**ATPAF2 (ATP synthase mitochondrial F1 complex assembly factor 2), Bos taurus [Q1LZ96]**

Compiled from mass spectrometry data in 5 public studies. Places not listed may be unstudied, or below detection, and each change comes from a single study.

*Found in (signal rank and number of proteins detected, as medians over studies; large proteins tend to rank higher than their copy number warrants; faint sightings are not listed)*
- kidney [rank 2400 of 5200 (1 study)]
- soft palate epithelial cells (Bos taurus with Foot-and-mouth disease virus) [rank 1700 of 2400 (1 study)]
- submandibular gland [rank 2000 of 3100 (1 study)]

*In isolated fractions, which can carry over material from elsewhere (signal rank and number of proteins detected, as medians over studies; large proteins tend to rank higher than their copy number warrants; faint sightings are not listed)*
- heart, mitochondria [rank 1000 of 3500 (1 study)]

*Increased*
- primary bovine myoblast lines derived from skeletal muscle and expanded in culture; conventional differentiation medium vs undifferentiated myoblasts in myoblast medium: 1.7× (n=2)